ringer – Tubulin polymerization-promoting protein homolog, Drosophila melanogaster

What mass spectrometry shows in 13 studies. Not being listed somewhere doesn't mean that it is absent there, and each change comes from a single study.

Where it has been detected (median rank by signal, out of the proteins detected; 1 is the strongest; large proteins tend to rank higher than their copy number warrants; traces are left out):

• head  #380 of 4600 (4 studies, 270 to 650)
• prepupa  #820 of 6900 (1 study)
• larva  #900 of 5100 (2 studies, 880 to 920)
• whole body  #1100 of 4900 (2 studies, 630 to 1600)
• midgut  #1100 of 2400 (1 study)
• testis  #1700 of 5700 (1 study)

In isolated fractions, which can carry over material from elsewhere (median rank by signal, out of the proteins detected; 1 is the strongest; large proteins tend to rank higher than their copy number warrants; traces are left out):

• brain, mitochondria  #96 of 2000 (1 study)

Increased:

• salm knockdown vs wild type, in indirect flight muscles of adult Drosophila melanogaster: 2.7-fold (n=2)

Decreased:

• P. entomophila infection (16 h) vs uninfected, in dissected guts of adult male Drosophila melanogaster: 1.5-fold (n=5)
• P. entomophila infection (16 h) vs uninfected, in dissected guts of adult female Drosophila melanogaster: 2.4-fold (n=5)

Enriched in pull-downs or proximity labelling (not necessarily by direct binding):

• anti-BRP immunoprecipitation vs IgG control, in immunoprecipitates from synaptosome preparations of adult Drosophila melanogaster heads: 9.9-fold (n=4)

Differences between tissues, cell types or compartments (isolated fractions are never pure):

• jump muscle vs flight muscle, in Drosophila melanogaster: 1.7-fold higher (n=2)